# CHLRE_02g094350v5, Importin subunit alpha in Chlamydomonas reinhardtii

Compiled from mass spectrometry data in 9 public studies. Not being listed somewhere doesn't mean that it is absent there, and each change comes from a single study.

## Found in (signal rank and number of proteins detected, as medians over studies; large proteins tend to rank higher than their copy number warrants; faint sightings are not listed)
- cultured cells; #4000 of 7100 (3 studies, 2800 to 5400)

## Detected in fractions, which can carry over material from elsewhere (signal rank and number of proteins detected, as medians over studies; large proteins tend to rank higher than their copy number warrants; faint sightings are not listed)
- cultured cells, cilia; #140 of 820 (1 study)
- cilia; #170 of 1000 (2 studies, 99 to 250)
- cultured cells, extracellular vesicles; #410 of 1400 (1 study)

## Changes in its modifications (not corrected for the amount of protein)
- S136 phosphorylation (CHLRE_02g094350v5): PetD ΔN vs wild type, in Chlamydomonas reinhardtii cells: 2.9-fold lower (n=4)
- S24 phosphorylation (CHLRE_02g094350v5): high light for 24 h vs normal light, in Chlamydomonas reinhardtii cells grown photoautotrophically in TP medium (strains CC-124, CC-125 and CC-4375 IFT46::YFP): 2.9-fold lower (n=12)